ept-1, EthanolaminePhosphoTransferase 1 homolog in Caenorhabditis elegans [O44732]

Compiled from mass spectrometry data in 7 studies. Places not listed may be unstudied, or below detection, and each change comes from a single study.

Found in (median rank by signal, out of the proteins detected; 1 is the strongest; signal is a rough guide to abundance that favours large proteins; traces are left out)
- intestine  no. 1000 of 2100 (1 study)
- whole organism  no. 2800 of 5200 (2 studies, 2700 to 2900)
- whole animal  no. 3900 of 6000 (1 study)

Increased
- single whole adult Caenorhabditis elegans worms | adult day 5 vs adult day 1 | 1.9× (n=11)

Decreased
- single whole adult Caenorhabditis elegans worms | adult day 10 vs adult day 5 | 1.5× (n=10)

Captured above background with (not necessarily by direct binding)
- streptavidin pull-downs from whole-worm lysates of Caenorhabditis elegans | SUTU-7::TurboID pull-down vs rab-3 promoter TurboID control pull-down | 6.4× (n=3)
- streptavidin pull-downs of biotinylated proteins from whole L4/young adult Caenorhabditis elegans MP3 strain | SUTU-7::TurboID pull-down vs SEC-61.B TurboID control | 2.2× (n=3)
- streptavidin pull-downs of biotinylated proteins from whole L4/young adult Caenorhabditis elegans MP3 strain | SUTU-7::TurboID pull-down in maco-1 mutant vs SEC-61.B TurboID control | 2.2× (n=3)

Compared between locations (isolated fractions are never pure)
- Caenorhabditis elegans | gonad vs intestine, single-worm tissue | quantified only in intestine, 1 worm (n=6)
- Caenorhabditis elegans | gonad vs intestine, tissue pooled from five worms | 12× lower (n=4)
- Caenorhabditis elegans | gonad vs intestine | quantified only in intestine (n=3)